## Flavobacterium johnsoniae ahcY Adenosylhomocysteinase

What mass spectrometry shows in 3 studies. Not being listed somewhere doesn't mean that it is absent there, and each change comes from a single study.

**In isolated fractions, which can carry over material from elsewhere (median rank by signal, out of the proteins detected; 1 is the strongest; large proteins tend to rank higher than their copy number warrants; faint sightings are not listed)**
cultured cells, soluble fraction  no. 20 of 2400 (1 study)
cultured cells, culture medium  no. 94 of 1200 (1 study)
cultured cells, outer membrane  no. 170 of 1800 (1 study)
cultured cells, membranes  no. 210 of 1700 (2 studies, 200 to 210)